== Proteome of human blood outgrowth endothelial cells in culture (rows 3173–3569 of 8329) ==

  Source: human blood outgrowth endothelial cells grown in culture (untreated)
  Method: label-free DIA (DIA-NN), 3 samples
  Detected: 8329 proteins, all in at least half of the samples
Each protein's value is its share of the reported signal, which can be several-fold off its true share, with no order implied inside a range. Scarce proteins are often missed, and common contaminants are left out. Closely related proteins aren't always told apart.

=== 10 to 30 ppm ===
  AAAS
  AARSD1
  AASS
  ABCB8
  ACADSB
  ACAP2
  ACOT8
  ADIRF
  ADISSP
  ADO
  AFAP1
  AGPAT2
  AHCYL2
  AKAP9
  ALDH1A3
  AMFR
  ANKRD17
  ANKZF1
  ARHGEF15
  ARHGEF28
  ARID4B
  ARMC10
  ARVCF
  ASAP2
  ATG5
  ATL2
  ATP6V1F
  ATP8B1
  ATXN3
  AUP1
  AVEN
  B3GAT3
  BABAM1
  BAZ1B
  BCS1L
  BLOC1S3
  BORCS5
  BRCC3
  BRD4
  BUD31
  C11orf54
  CARD16
  CARD19
  CARD8
  CASP4
  CBLB
  CBR3
  CBX5
  CCDC25
  CCDC9
  CD2BP2
  CDC123
  CDC42BPA
  CDC42EP5
  CDK4
  CEBPZ
  CEMIP2
  CHERP
  CHLSN
  CHPF2
  CHRAC1
  CLCN7
  CLUH
  CNOT9
  COG1
  COG2
  COG7
  COL3A1
  COMMD2
  COMMD3
  COMMD7
  CPSF1
  CSTF1
  CTBP2
  CTSS
  CYP51A1
  DCAF7
  DCAF8
  DCXR
  DDX19B
  DDX24
  DDX56
  DGLUCY
  DHX37
  DIPK2B
  DIS3L2
  DKK1
  DLGAP4
  DNAAF5
  DNAJB6
  DNAJC9
  DPCD
  DPP4
  ECHDC1
  ECSCR
  ENOPH1
  EPB41
  ETV6
  EXOSC1
  EXOSC4
  FAF1
  FBXO7
  FGD4
  FKBP15
  FLRT2
  FLYWCH2
  FOXK1
  FUT11
  FYN
  FYTTD1
  FZD6
  GASK1B
  GGA1
  GIT2
  GLA
  GLIPR2
  GNAI1
  GOLM2
  GPAA1
  GPR107
  GRAP
  GSK3A
  GSTM1
  GTF2F1
  HAT1
  HECW2
  HEG1
  HERC1
  HIKESHI
  HIP1
  HS2ST1
  HSDL1
  HSPA2
  HTATIP2
  IAH1
  IDH3B
  IDH3G
  IGF2
  IMP4
  INTS10
  ITPR2
  KIF3B
  KRR1
  LAMA5
  LARP4
  LARP4B
  LAS1L
  LCLAT1
  LIMK1
  LRP10
  LRRC17
  LRRFIP2
  LSM5
  LY75
  MAN2C1
  MAOB
  MAP2K4
  MBD2
  MFGE8
  MFN2
  MFSD1
  MKRN2
  MON2
  MPC2
  MRC2
  MRE11
  MRI1
  MRPL18
  MRPL24
  MRPL28
  MRPL3
  MRPL4
  MRPL44
  MRPL53
  MRPS15
  MRPS17
  MRPS23
  MRPS24
  MRPS28
  MRPS30
  MRPS33
  MRPS6
  MRRF
  MT-ND4
  MT-ND5
  MTA1
  MTMR9
  MTR
  MVD
  MX1
  NAA25
  NAV1
  NCBP2
  NCK2
  NCOA1
  NDUFA3
  NDUFB5
  NDUFB7
  NECAP1
  NFKB1
  NFKBIB
  NMD3
  NMRAL1
  NOMO2
  NOTCH1
  NRBP2
  NTAN1
  NUDCD2
  NUDCD3
  NUDT19
  NUP35
  NXF1
  OSBPL3
  OSTM1
  PAM16
  PAPOLA
  PAXX
  PDCL
  PDE12
  PDHX
  PEDS1
  PHAF1
  PHF2
  PI4K2A
  PI4KA
  PIGK
  PIH1D1
  PIK3R4
  PIP4K2A
  PLAT
  PLEKHF2
  PLGRKT
  PLSCR3
  PLXNB2
  POGLUT3
  POLR1C
  POLR1G
  PPOX
  PPP1R8
  PPP3CC
  PPP6R2
  PREB
  PRKAB1
  PRKAG1
  PRPF38A
  PRPF38B
  PSIP1
  PSME3IP1
  PSMG2
  PTBP2
  PTCD3
  PTGFRN
  PUM3
  PWP2
  QSOX1
  RAB11FIP5
  RAB23
  RAB28
  RAB29
  RAB9A
  RABEP2
  RABL6
  RAD50
  RAMAC
  RAPH1
  RBFOX2
  RBM10
  RCL1
  RDH13
  RFK
  RGL2
  RGS19
  RHOJ
  RHOT1
  RILPL1
  RIPOR1
  RIT1
  RNF20
  ROCK1
  RPF2
  RPIA
  RPL26L1
  RPP25
  RPS4Y2
  RPS6KA3
  RPS6KB1
  RRAGA
  RRM1
  RTL8C/RTL8A
  SAP30BP
  SASH1
  SCARF1
  SCO1
  SCRIB
  SCYL2
  SDAD1
  SECTM1
  SELENBP1
  SELENOM
  SENP3
  SEPTIN4
  SEPTIN6
  SETD7
  SIDT2
  SLC11A2
  SLC31A1
  SLC35A4
  SLC49A4
  SLC52A2
  SLC66A3
  SLTM
  SMARCA4
  SMARCC2
  SMARCD2
  SMNDC1
  SMPD4
  SMYD3
  SNAP29
  SNRNP27
  SNX18
  SNX4
  SNX5
  SPG11
  SPG21
  SPOCK1
  SRPK1
  SSH1
  SSU72
  STAG1
  STAT5A/STAT5B
  STAT6
  STK25
  STRADA
  STRN3
  STXBP2
  SULT1A3/SULT1A4
  SUOX
  SUPV3L1
  SYNJ2
  TBCE
  TBCEL
  TBL3
  TBRG4
  TGFB1I1
  THOC2
  TIMM10
  TIMM23
  TM7SF3
  TMEM192
  TMEM245
  TMEM35A
  TMEM65
  TMEM97
  TNFRSF10C
  TOR4A
  TPRG1L
  TRAPPC4
  TRIM21
  TRIM3
  TRIM5
  TRRAP
  TSC2
  TSC22D4
  TSNAX
  TSR1
  TTC38
  TUBGCP2
  TXNRD2
  UACA
  UBAP1
  UBE2L6
  UBE2O
  UBE4B
  UBL4A
  UBQLN4
  UBTD1
  USP15
  UTP15
  VIPAS39
  VPS51
  VRK1
  WBP2
  WDR12
  WDR33
  WDR36
  WDR37
  WDR43
  WDR48
  WDR5
  WDR82
  XPO5
  XPO7
  YTHDF1
  ZDHHC13
  ZDHHC5
  ZNF638
  ZPR1